== PSIP1, PC4 and SFRS1-interacting protein in Bos taurus ==

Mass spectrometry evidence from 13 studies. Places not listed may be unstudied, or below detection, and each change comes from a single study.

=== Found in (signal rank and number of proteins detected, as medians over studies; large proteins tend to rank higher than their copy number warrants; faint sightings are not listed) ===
• testis — #400 of 4400 (1 study)
• MDBK cells (Bos taurus with Caprine alphaherpesvirus 1) — #430 of 3100 (1 study)
• MDBK cells — #470 of 3100 (1 study)
• arcuate nucleus — #570 of 4300 (1 study)
• anterior pituitary — #550 of 3800 (1 study)
• granulosa cells — #670 of 4100 (1 study)
• cumulus cells — #590 of 2100 (1 study)
• myoblasts — #1100 of 4800 (1 study)
• peripheral blood lymphocytes — #900 of 1900 (1 study)
• rumen epithelium — #1200 of 3000 (1 study)
• milk somatic cells — #900 of 1500 (1 study)
• blastocyst — #1300 of 2200 (2 studies, 1000 to 1500)

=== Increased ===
• blastocyst vs 8-12 cell stage [pools of 4 in vivo-developed embryos from Holstein donor cows]: 6.2× (n=4)

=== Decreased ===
• conventional differentiation medium vs undifferentiated myoblasts in myoblast medium [primary bovine myoblast lines derived from skeletal muscle and expanded in culture]: 1.4× (n=2)